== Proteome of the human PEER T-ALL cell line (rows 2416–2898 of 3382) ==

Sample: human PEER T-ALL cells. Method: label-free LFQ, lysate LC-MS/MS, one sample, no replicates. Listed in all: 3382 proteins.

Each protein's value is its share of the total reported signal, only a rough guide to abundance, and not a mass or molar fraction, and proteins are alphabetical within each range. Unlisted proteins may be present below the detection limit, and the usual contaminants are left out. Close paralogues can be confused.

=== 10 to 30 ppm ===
Acetoacetyl-CoA synthetase (AACS); Tyrosine-protein kinase ABL1 (ABL1); BRISC complex subunit Abraxas 2 (ABRAXAS2); Short/branched chain specific acyl-CoA dehydrogenase, mitochondrial (ACADSB); Arf-GAP with coiled-coil, ANK repeat and PH domain-containing protein 2 (ACAP2); Acyl-coenzyme A thioesterase 9, mitochondrial (ACOT9); Malonate--CoA ligase ACSF3, mitochondrial (ACSF3); Acetyl-coenzyme A synthetase 2-like, mitochondrial (ACSS1); Acylphosphatase-1 (ACYP1); Adhesion G protein-coupled receptor E5 (ADGRE5/ADGRE2); Protein argonaute-2 (AGO2); Aldo-keto reductase family 1 member C3 (AKR1C3/AKR1C1/AKR1C2/…).
CD166 antigen (ALCAM); Dolichyl-phosphate beta-glucosyltransferase (ALG5); RNA demethylase ALKBH5 (ALKBH5); Anaphase-promoting complex subunit 7 (ANAPC7); Ankyrin repeat domain-containing protein 17 (ANKRD17); Serine/threonine-protein phosphatase 6 regulatory ankyrin repeat subunit A (ANKRD28); Anoctamin-6 (ANO6); AP-1 complex subunit sigma-1A (AP1S1); Methylthioribulose-1-phosphate dehydratase (APIP); Rho GTPase-activating protein 17 (ARHGAP17); Rho GTPase-activating protein 30 (ARHGAP30/ARHGAP32/ARHGAP31); ADP-ribosylation factor-like protein 8B (ARL8B).
Armadillo repeat-containing protein 8 (ARMC8); Set1/Ash2 histone methyltransferase complex subunit ASH2 (ASH2L); Calcium-transporting ATPase type 2C member 1 (ATP2C1); Transcriptional regulator ATRX (ATRX); Ataxin-2 (ATXN2); BRISC and BRCA1-A complex member 1 (BABAM1); BRISC and BRCA1-A complex member 2 (BABAM2); Bromodomain adjacent to zinc finger domain protein 1A (BAZ1A); 2-oxoisovalerate dehydrogenase subunit alpha, mitochondrial (BCKDHA); Dual E2 ubiquitin-conjugating enzyme/E3 ubiquitin-protein ligase BIRC6 (BIRC6/MIEF2); Biogenesis of lysosome-related organelles complex 1 subunit 2 (BLOC1S2); Polycomb complex protein BMI-1 (BMI1/PCGF2).
Nucleosome-remodeling factor subunit BPTF (BPTF); Integrator complex assembly factor BRAT1 (BRAT1); Bromodomain-containing protein 2 (BRD2); BRI3-binding protein (BRI3BP/ARHGEF17); TATA-binding protein-associated factor 172 (BTAF1); Mitotic checkpoint serine/threonine-protein kinase BUB1 (BUB1); Mitotic checkpoint serine/threonine-protein kinase BUB1 beta (BUB1B); BUD13 homolog (BUD13); C2 domain-containing protein 5 (C2CD5); Calpain-2 catalytic subunit (CAPN2); Caspase-8 (CASP8); Calpastatin (CAST).
Coiled-coil domain-containing protein 25 (CCDC25); Mitochondrial potassium channel (CCDC51); Coiled-coil domain-containing protein 97 (CCDC97); Cyclin-K (CCNK); Copper chaperone for superoxide dismutase (CCS); SLAM family member 5 (CD84); Cell division cycle protein 16 homolog (CDC16); Cell division cycle protein 27 homolog (CDC27); Pre-mRNA-processing factor 17 (CDC40); Cell division control protein 45 homolog (CDC45); Sororin (CDCA5); Cell division cycle-associated protein 7 (CDCA7).
Cyclin-dependent kinase 12 (CDK12); CDK5 regulatory subunit-associated protein 3 (CDK5RAP3); Cyclin-dependent kinase 9 (CDK9); Phosphatidate cytidylyltransferase 2 (CDS2); Centrosomal protein of 170 kDa (CEP170/CEP170P1); Ceramide transfer protein (CERT1); Cilia- and flagella-associated protein 20 (CFAP20); Mitochondrial intermembrane space import and assembly protein 40 (CHCHD4); MICOS complex subunit MIC25 (CHCHD6); Chromodomain-helicase-DNA-binding protein 1 (CHD1); Chromodomain-helicase-DNA-binding protein 3 (CHD3); Serine/threonine-protein kinase Chk1 (CHEK1).
Protein CIP2A (CIP2A); CDGSH iron-sulfur domain-containing protein 1 (CISD1); Citron Rho-interacting kinase (CIT); Calmegin (CLGN); Clathrin light chain B (CLTB); N-acylneuraminate cytidylyltransferase (CMAS); Protein CMSS1 (CMSS1); CCR4-NOT transcription complex subunit 3 (CNOT3); Cytochrome c oxidase assembly factor 6 homolog (COA6); Cytochrome c oxidase assembly factor 7 (COA7); Coilin (COIL); Coronin-1B (CORO1B).
Carboxypeptidase D (CPD); RNA polymerase II subunit A C-terminal domain phosphatase (CTDP1); CTP synthase 2 (CTPS2); Cathepsin W (CTSW); Cullin-4B (CUL4B); Protein CUSTOS (CUSTOS); Pre-mRNA-splicing factor CWC22 homolog (CWC22); Lanosterol 14-alpha demethylase (CYP51A1); Small ribosomal subunit protein mS29 (DAP3); Lipoamide acyltransferase component of branched-chain alpha-keto acid dehydrogenase complex, mitochondrial (DBT); DCN1-like protein 1 (DCUN1D1); DCN1-like protein 5 (DCUN1D5).
Protein DDI1 homolog 2 (DDI2/DDI1); Probable ATP-dependent RNA helicase DDX10 (DDX10); Probable ATP-dependent RNA helicase DDX41 (DDX41); ATP-dependent RNA helicase DDX51 (DDX51); Probable ATP-dependent RNA helicase DDX52 (DDX52); Derlin-1 (DERL1); Dihydroorotate dehydrogenase (quinone), mitochondrial (DHODH); Dehydrogenase/reductase SDR family member 4 (DHRS4/DHRS4L1); ATP-dependent RNA helicase DHX29 (DHX29); Endoribonuclease Dicer (DICER1); Disks large homolog 1 (DLG1/DLG2); Disks large-associated protein 5 (DLGAP5).
DnaJ homolog subfamily B member 6 (DNAJB6/DNAJB3/DNAJB8/…); DNA (cytosine-5)-methyltransferase 3B (DNMT3B); Deoxynucleotidyltransferase terminal-interacting protein 2 (DNTTIP2); Developmentally-regulated GTP-binding protein 2 (DRG2); Elongation factor-like GTPase 1 (EFL1); Histone-lysine N-methyltransferase EHMT1 (EHMT1); Probable RNA-binding protein EIF1AD (EIF1AD); EARP and GARP complex-interacting protein 1 (EIPR1); Endoplasmic reticulum membrane protein complex subunit 7 (EMC7); E1A-binding protein p400 (EP400); Erbin (ERBIN/LRRC7); DNA excision repair protein ERCC-6-like (ERCC6L).
ESF1 homolog (ESF1); Exocyst complex component 1 (EXOC1); Exocyst complex component 2 (EXOC2); Exocyst complex component 8 (EXOC8); Exosome complex component CSL4 (EXOSC1); Exosome complex component RRP4 (EXOSC2); Exosome complex component RRP43 (EXOSC8); Exosome complex component RRP45 (EXOSC9); Junctional adhesion molecule A (F11R); FAS-associated factor 2 (FAF2); Oxaloacetate tautomerase FAHD1, mitochondrial (FAHD1); Oxaloacetate tautomerase FAHD2A, mitochondrial (FAHD2A).
Protein FAM107B (FAM107B); Fanconi anemia group D2 protein (FANCD2); Fatty acyl-CoA reductase 1 (FAR1); F-box only protein 22 (FBXO22); F-box only protein 7 (FBXO7); FHF complex subunit HOOK-interacting protein 2B (FHIP2B); Four and a half LIM domains protein 2 (FHL2); Acidic fibroblast growth factor intracellular-binding protein (FIBP); FK506-binding protein 15 (FKBP15); Fragile X messenger ribonucleoprotein 1 (FMR1); Protein furry homolog-like (FRYL); RNA-binding protein FXR2 (FXR2).
UDP-glucose 4-epimerase (GALE); N-acetylgalactosamine kinase (GALK2); Galactose-1-phosphate uridylyltransferase (GALT); Guanylate-binding protein 1 (GBP1/GBP2); GTPase IMAP family member 5 (GIMAP5); DNA replication complex GINS protein PSF2 (GINS2); ARF GTPase-activating protein GIT2 (GIT2); Glomulin (GLMN); Glycolipid transfer protein (GLTP); Mannose-1-phosphate guanylyltransferase regulatory subunit alpha (GMPPA); Mannose-1-phosphate guanylyltransferase catalytic subunit beta (GMPPB); Guanine nucleotide-binding protein G(q) subunit alpha (GNAQ).
Guanine nucleotide-binding protein subunit beta-like protein 1 (GNB1L); Golgin subfamily B member 1 (GOLGB1); EKC/KEOPS complex subunit GON7 (GON7); G patch domain-containing protein 8 (GPATCH8/ZNF804A/ZNF804B); Glycerol-3-phosphate dehydrogenase, mitochondrial (GPD2); Gephyrin (GPHN); Alanine aminotransferase 2 (GPT2); Progranulin (GRN); Genetic suppressor element 1 (GSE1); Eukaryotic peptide chain release factor GTP-binding subunit ERF3B (GSPT2); Glutathione S-transferase Mu 2 (GSTM2/GSTM4); General transcription factor IIE subunit 1 (GTF2E1).
General transcription factor 3C polypeptide 4 (GTF3C4); General transcription factor 3C polypeptide 5 (GTF3C5); Hydroxyacylglutathione hydrolase, mitochondrial (HAGH); Histidine--tRNA ligase, mitochondrial (HARS2); HAUS augmin-like complex subunit 7 (HAUS7); Histone deacetylase 3 (HDAC3); HEAT repeat-containing protein 3 (HEATR3); E3 ubiquitin-protein ligase HECTD1 (HECTD1); Protein HGH1 homolog (HGH1); HIRA-interacting protein 3 (HIRIP3); Abasic site processing protein HMCES (HMCES); Protein Hook homolog 3 (HOOK3).
Hydroxysteroid dehydrogenase-like protein 2 (HSDL2); Heat shock 70 kDa protein 4L (HSPA4L); Isopentenyl-diphosphate Delta-isomerase 1 (IDI1/IDI2); NF-kappa-B essential modulator (IKBKG); U3 small nucleolar ribonucleoprotein protein IMP3 (IMP3); Inner centromere protein (INCENP); Integrator complex subunit 13 (INTS13); Integrator complex subunit 14 (INTS14); Integrator complex subunit 9 (INTS9); Importin-8 (IPO8); Probable E3 ubiquitin-protein ligase IRF2BPL (IRF2BPL); Immunity-related GTPase family Q protein (IRGQ).
Isochorismatase domain-containing protein 1 (ISOC1); Pre-mRNA-splicing factor ISY1 homolog (ISY1); E3 ubiquitin-protein ligase Itchy homolog (ITCH/WWP1); Inositol 1,4,5-trisphosphate-gated calcium channel ITPR2 (ITPR2); Histone acetyltransferase KAT8 (KAT8); Alpha-ketoglutarate dehydrogenase component 4 (KGD4); Kinesin-like protein KIF20A (KIF20A); KIF-binding protein (KIFBP); DNA/RNA-binding protein KIN17 (KIN); Killer cell immunoglobulin-like receptor 3DL2 (KIR3DL2/KIR3DL1/KIR3DS1); Kinetochore-associated protein 1 (KNTC1); La-related protein 4 (LARP4).
La-related protein 4B (LARP4B); Leucine carboxyl methyltransferase 1 (LCMT1); Legumain (LGMN); Lysophosphatidylcholine acyltransferase 1 (LPCAT1); Leucine-rich repeat and calponin homology domain-containing protein 4 (LRCH4); U6 snRNA-associated Sm-like protein LSm1 (LSM1); Putative RNA-binding protein Luc7-like 1 (LUC7L); Leucine zipper transcription factor-like protein 1 (LZTFL1); Mitotic spindle assembly checkpoint protein MAD1 (MAD1L1); Melanoma-associated antigen D1 (MAGED1); Dual specificity mitogen-activated protein kinase kinase 4 (MAP2K4); Mitogen-activated protein kinase 3 (MAPK3/MAPK4/MAPK6).
MAP/microtubule affinity-regulating kinase 3 (MARK3); Myc-associated zinc finger protein (MAZ); Methyl-CpG-binding domain protein 2 (MBD2); Malonyl-CoA-acyl carrier protein transacylase, mitochondrial (MCAT); Mediator of RNA polymerase II transcription subunit 14 (MED14); Mediator of RNA polymerase II transcription subunit 15 (MED15); Mediator of RNA polymerase II transcription subunit 20 (MED20); 7SK snRNA methylphosphate capping enzyme (MEPCE); eEF1A lysine and N-terminal methyltransferase (METTL13); E3 ubiquitin-protein ligase makorin-2 (MKRN2); DNA mismatch repair protein Mlh1 (MLH1); Neprilysin (MME).
MORC family CW-type zinc finger protein 3 (MORC3); Mortality factor 4-like protein 1 (MORF4L1); Mitochondrial pyruvate carrier 2 (MPC2); DNA-3-methyladenine glycosylase (MPG); Large ribosomal subunit protein uL11m (MRPL11); Large ribosomal subunit protein uL13m (MRPL13); Large ribosomal subunit protein uL14m (MRPL14); Large ribosomal subunit protein uL16m (MRPL16); Large ribosomal subunit protein mL37 (MRPL37); Large ribosomal subunit protein mL48 (MRPL48); Large ribosomal subunit protein mL49 (MRPL49); Large ribosomal subunit protein mL53 (MRPL53).
Large ribosomal subunit protein bL9m (MRPL9); Small ribosomal subunit protein bS16m (MRPS16); Small ribosomal subunit protein uS2m (MRPS2); Small ribosomal subunit protein mS31 (MRPS31); DNA mismatch repair protein Msh3 (MSH3); Myeloid differentiation primary response protein MyD88 (MYD88); N-alpha-acetyltransferase 25, NatB auxiliary subunit (NAA25); Nucleus accumbens-associated protein 1 (NACC1); Asparaginyl-tRNA synthetase (NARS2); NBAS subunit of NRZ tethering complex (NBAS); Nibrin (NBN); Nuclear cap-binding protein subunit 3 (NCBP3).
Nuclear receptor corepressor 1 (NCOR1); Nicastrin (NCSTN); Nucleoporin NDC1 (NDC1); Kinetochore protein NDC80 homolog (NDC80); NADH dehydrogenase [ubiquinone] 1 alpha subcomplex subunit 12 (NDUFA12); NADH dehydrogenase [ubiquinone] 1 alpha subcomplex subunit 13 (NDUFA13); NADH dehydrogenase [ubiquinone] 1 beta subcomplex subunit 1 (NDUFB1); NADH dehydrogenase [ubiquinone] 1 beta subcomplex subunit 11, mitochondrial (NDUFB11); NADH dehydrogenase [ubiquinone] 1 beta subcomplex subunit 8, mitochondrial (NDUFB8); NADH dehydrogenase [ubiquinone] iron-sulfur protein 2, mitochondrial (NDUFS2); NADH dehydrogenase [ubiquinone] iron-sulfur protein 8, mitochondrial (NDUFS8); NADH dehydrogenase [ubiquinone] flavoprotein 3, mitochondrial (NDUFV3).
Negative elongation factor A (NELFA); Negative elongation factor C/D (NELFCD); Negative elongation factor E (NELFE); Neudesin (NENF); Nuclear factor of activated T-cells, cytoplasmic 2 (NFATC2); NF-X1-type zinc finger protein NFXL1 (NFXL1); Neuroguidin (NGDN); Peptide-N(4)-(N-acetyl-beta-glucosaminyl)asparagine amidase (NGLY1); Deaminated glutathione amidase (NIT1); 60S ribosomal export protein NMD3 (NMD3); Nucleolar complex protein 4 homolog (NOC4L); U3 small nucleolar RNA-associated protein NOL7 (NOL7).
Nucleolar protein 14 (NOP14); Nucleolar protein 16 (NOP16); Nuclear receptor-binding protein (NRBP1); Ribosome biogenesis protein NSA2 homolog (NSA2); 28S rRNA (cytosine-C(5))-methyltransferase (NSUN5/NSUN5P2/NSUN5P1); 5'-nucleotidase domain-containing protein 1 (NT5DC1); Nuclear ubiquitous casein and cyclin-dependent kinase substrate 1 (NUCKS1); Tudor-interacting repair regulator protein (NUDT16L1); ADP-ribose pyrophosphatase, mitochondrial (NUDT9); Nuclear valosin-containing protein-like (NVL); ADP-ribose glycohydrolase OARD1 (OARD1); Protein O-GlcNAcase (OGA).
Oxysterol-binding protein-related protein 3 (OSBPL3); Oxysterol-binding protein-related protein 9 (OSBPL9); Deubiquitinase OTUD6B (OTUD6B); Ubiquitin thioesterase otulin (OTULIN); 3-oxoacyl-[acyl-carrier-protein] synthase, mitochondrial (OXSM); Proteasomal ATPase-associated factor 1 (PAAF1); p21-activated protein kinase-interacting protein 1 (PAK1IP1); Protein PALS2 (PALS2); 4'-phosphopantetheine phosphatase (PANK4); Propionyl-CoA carboxylase beta chain, mitochondrial (PCCB); Programmed cell death protein 2-like (PDCD2L); High affinity 3',5'-cyclic-AMP phosphodiesterase 7A (PDE7A).
PDZ and LIM domain protein 2 (PDLIM2); [Pyruvate dehydrogenase [acetyl-transferring]]-phosphatase 1, mitochondrial (PDP1); Protein pelota homolog (PELO); Peroxisomal biogenesis factor 19 (PEX19); Glucose 1,6-bisphosphate synthase (PGM2L1); PH-interacting protein (PHIP); 14 kDa phosphohistidine phosphatase (PHPT1); GPI-anchor transamidase component PIGS (PIGS); Phosphatidylinositol 3-kinase regulatory subunit alpha (PIK3R1/PIK3R3); Plastin-1 (PLS1); Bifunctional polynucleotide phosphatase/kinase (PNKP); RNA-binding protein PNO1 (PNO1).
DNA polymerase alpha subunit B (POLA2); DNA-directed RNA polymerase I subunit RPA43 (POLR1F); DNA-directed RNA polymerases I, II, and III subunit RPABC4 (POLR2K); Ribonucleases P/MRP protein subunit POP1 (POP1); Periphilin-1 (PPHLN1); Inositol hexakisphosphate and diphosphoinositol-pentakisphosphate kinase 2 (PPIP5K2/PPIP5K1); Serine/threonine-protein phosphatase 1 regulatory subunit 10 (PPP1R10); Phostensin (PPP1R18); Serine/threonine-protein phosphatase 2A 56 kDa regulatory subunit gamma isoform (PPP2R5C); Peptidylprolyl isomerase domain and WD repeat-containing protein 1 (PPWD1); Proline-rich protein PRCC (PRCC); Guanine nucleotide-exchange factor SEC12 (PREB).
5'-AMP-activated protein kinase subunit beta-1 (PRKAB1); Proteasome assembly chaperone 4 (PSMG4); Polypyrimidine tract-binding protein 3 (PTBP3); Phosphatidylinositol 3,4,5-trisphosphate 3-phosphatase and dual-specificity protein phosphatase PTEN (PTEN); Pumilio homolog 2 (PUM2); Pseudouridylate synthase 1 homolog (PUS1); Apoptosis-associated speck-like protein containing a CARD (PYCARD); Glycogen phosphorylase, liver form (PYGL); Ras-related protein Rab-32 (RAB32/RAB29/RAB38); Ras-related protein Rab-35 (RAB35); Ras-related protein Rab-5B (RAB5B); Ras-related protein Rab-8B (RAB8B/RAB15).
Geranylgeranyl transferase type-2 subunit alpha (RABGGTA); Rac GTPase-activating protein 1 (RACGAP1); Ran guanine nucleotide release factor (RANGRF); Rap1 GTPase-activating protein 2 (RAP1GAP2/RAP1GAP); RNA-binding protein 33 (RBM33); RNA-binding protein 42 (RBM42); RNA-binding protein 7 (RBM7); RNA-binding motif protein, X-linked 2 (RBMX2); RNA 3'-terminal phosphate cyclase-like protein (RCL1); Oligoribonuclease, mitochondrial (REXO2); GTP-binding protein Rheb (RHEB); RAB7A-interacting MON1-CCZ1 complex subunit 1 (RIMOC1).
Serine/threonine-protein kinase RIO1 (RIOK1); Ribosomal oxygenase 1 (RIOX1); Ribosomal oxygenase 2 (RIOX2); E3 ubiquitin-protein transferase RMND5A (RMND5A); E3 ubiquitin-protein ligase RNF113A (RNF113A/RNF113B); E3 ubiquitin-protein ligase RNF181 (RNF181); RING finger protein 214 (RNF214); Ribosome production factor 2 homolog (RPF2); Ribonuclease P protein subunit p30 (RPP30); Regulation of nuclear pre-mRNA domain-containing protein 1A (RPRD1A); Ribosomal protein S6 kinase alpha-1 (RPS6KA1); RRP15-like protein (RRP15).
Ribosome biogenesis regulatory protein homolog (RRS1); Lysine-specific demethylase RSBN1L (RSBN1L); Runt-related transcription factor 3 (RUNX3); Protein S100-A10 (S100A10); SAM domain-containing protein SAMSN-1 (SAMSN1/SASH1); Histone deacetylase complex subunit SAP130 (SAP130); Small COPII coat GTPase SAR1B (SAR1B); Protein strawberry notch homolog 1 (SBNO1/SBNO2); Protein SCAF11 (SCAF11); Selenocysteine lyase (SCLY); Protein SDA1 homolog (SDAD1); 45 kDa calcium-binding protein (SDF4).
Selenoprotein F (SELENOF); L-selectin (SELL); Sphingosine-1-phosphate lyase 1 (SGPL1); Endophilin-A2 (SH3GL1/SH3GL2); Superkiller complex protein 2 (SKIC2); S-phase kinase-associated protein 2 (SKP2); Electrogenic aspartate/glutamate antiporter SLC25A13, mitochondrial (SLC25A13); Zinc transporter 7 (SLC30A7); High affinity cationic amino acid transporter 1 (SLC7A1/SLC7A2); Mothers against decapentaplegic homolog 1 (SMAD1/SMAD5); Mothers against decapentaplegic homolog 3 (SMAD3); Sphingomyelin phosphodiesterase 4 (SMPD4).
Histone-lysine N-methyltransferase SMYD3 (SMYD3); Vacuolar-sorting protein SNF8 (SNF8); Superoxide dismutase [Mn], mitochondrial (SOD2); Sortilin (SORT1); Nuclear autoantigen Sp-100 (SP100/SP140L); Kinetochore protein Spc25 (SPC25); Serine palmitoyltransferase 1 (SPTLC1); Sequestosome-1 (SQSTM1); Steroid receptor RNA activator 1 (SRA1); Signal recognition particle 19 kDa protein (SRP19); SRSF protein kinase 2 (SRPK2); Serine racemase (SRR).
Single-stranded DNA-binding protein 3 (SSBP3); Cohesin subunit SA-1 (STAG1); Signal transducer and activator of transcription 2 (STAT2); STE20/SPS1-related proline-alanine-rich protein kinase (STK39); Striatin-3 (STRN3); Syntaxin-4 (STX4); Syntaxin-7 (STX7); Inactive C-alpha-formylglycine-generating enzyme 2 (SUMF2); ATP-dependent RNA helicase SUPV3L1, mitochondrial (SUPV3L1); Synapse-associated protein 1 (SYAP1); Synaptogyrin-2 (SYNGR2); Synaptotagmin-like protein 1 (SYTL1).
SUZ RNA-binding domain-containing (SZRD1); TGF-beta-activated kinase 1 and MAP3K7-binding protein 1 (TAB1); Transcription initiation factor TFIID subunit 4 (TAF4/TAF4B); Deoxyribonuclease TATDN1 (TATDN1); TBC1 domain family member 5 (TBC1D5); Tyrosyl-DNA phosphodiesterase 2 (TDP2); Telomeric repeat-binding factor 2 (TERF2); Testis-expressed protein 10 (TEX10); Testis-expressed protein 30 (TEX30); Tuftelin-interacting protein 11 (TFIP11); THAP domain-containing protein 11 (THAP11); THO complex subunit 7 (THOC7).
tRNA (guanine(6)-N(2))-methyltransferase THUMP3 (THUMPD3); Fructose-2,6-bisphosphatase TIGAR (TIGAR); Serine/threonine-protein kinase tousled-like 1 (TLK1); Transmembrane emp24 domain-containing protein 3 (TMED3); Transmembrane protein 11, mitochondrial (TMEM11); Transmembrane protein 161A (TMEM161A); Putative divalent cation/proton antiporter TMEM165 (TMEM165); Transmembrane protein 209 (TMEM209); Transmembrane protein 214 (TMEM214); 182 kDa tankyrase-1-binding protein (TNKS1BP1); Transportin-2 (TNPO2); Target of EGR1 protein 1 (TOE1).
Mitochondrial import receptor subunit TOM5 homolog (TOMM5); Thymocyte selection-associated high mobility group box protein TOX (TOX/TOX2/TOX3); Tripeptidyl-peptidase 1 (TPP1); EKC/KEOPS complex subunit TPRKB (TPRKB); TRAF3-interacting JNK-activating modulator (TRAF3IP3); Translocating chain-associated membrane protein 1 (TRAM1); E3 ubiquitin-protein ligase TRIM65 (TRIM65); tRNA (guanine(26)-N(2))-dimethyltransferase (TRMT1); tRNA (adenine(58)-N(1))-methyltransferase catalytic subunit TRMT61A (TRMT61A); tRNA-splicing endonuclease subunit Sen15 (TSEN15); Gamma-tubulin complex component 2 (TUBGCP2); Gamma-tubulin complex component 3 (TUBGCP3).
UDP-N-acetylhexosamine pyrophosphorylase (UAP1); Ubiquitin-like modifier-activating enzyme 7 (UBA7); Ubiquitin-conjugating enzyme E2 H (UBE2H); Ubiquitin-conjugating enzyme E2 R2 (UBE2R2); Ubiquitin-conjugating enzyme E2 Z (UBE2Z); Ubiquitin domain-containing protein UBFD1 (UBFD1); Ubiquitin-like protein 4A (UBL4A); Ubiquitin-like protein 5 (UBL5); Upstream-binding protein 1 (UBP1); E3 UFM1-protein ligase 1 (UFL1); UDP-glucose 6-dehydrogenase (UGDH); Cytochrome b-c1 complex subunit 9 (UQCR10).
Ubiquitin carboxyl-terminal hydrolase 24 (USP24); Ubiquitin carboxyl-terminal hydrolase 48 (USP48); Small subunit processome component 20 homolog (UTP20); U3 small nucleolar RNA-associated protein 6 homolog (UTP6); Protein VAC14 homolog (VAC14); Vesicle-associated membrane protein 7 (VAMP7); Deubiquitinating protein VCPIP1 (VCPIP1); Vacuolar protein sorting-associated protein 11 homolog (VPS11); Vacuolar protein sorting-associated protein 18 homolog (VPS18); Vacuolar protein-sorting-associated protein 25 (VPS25); WW domain-containing adapter protein with coiled-coil (WAC); WASH complex subunit 2A (WASHC2A/WASHC2C).
WD repeat and FYVE domain-containing protein 1 (WDFY1); pre-mRNA 3' end processing protein WDR33 (WDR33); tRNA (guanine-N(7)-)-methyltransferase non-catalytic subunit WDR4 (WDR4); WD repeat-containing protein 46 (WDR46); WD repeat-containing protein 55 (WDR55); WD repeat domain phosphoinositide-interacting protein 2 (WIPI2); DNA repair protein XRCC4 (XRCC4); Splicing factor YJU2 (YJU2); ATP-dependent zinc metalloprotease YME1L1 (YME1L1); Threonylcarbamoyl-AMP synthase (YRDC); Zinc finger C3HC-type protein 1 (ZC3HC1); Zinc finger MYM-type protein 3 (ZMYM3).
E3 ubiquitin-protein ligase ZNF598 (ZNF598); Zinc finger protein 638 (ZNF638); NFX1-type zinc finger-containing protein 1 (ZNFX1).